## GATM, Glycine amidinotransferase, mitochondrial in Bos taurus [Q2HJ74]

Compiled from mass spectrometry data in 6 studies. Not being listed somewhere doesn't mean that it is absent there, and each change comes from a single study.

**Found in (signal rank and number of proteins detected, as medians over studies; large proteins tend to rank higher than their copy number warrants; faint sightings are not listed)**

- kidney  rank 75 of 5200 (1 study)
- liver  rank 45 of 720 (1 study)
- rumen wall  rank 250 of 560 (1 study)
- granulosa cells  rank 1500 of 4100 (1 study)
- rumen epithelium  rank 1400 of 3000 (1 study)
- myoblasts  rank 2200 of 4800 (1 study)
- submandibular gland  rank 1800 of 3100 (1 study)

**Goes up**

- conventional differentiation medium vs undifferentiated myoblasts in myoblast medium [primary bovine myoblast lines derived from skeletal muscle and expanded in culture]: 2.3x (n=2)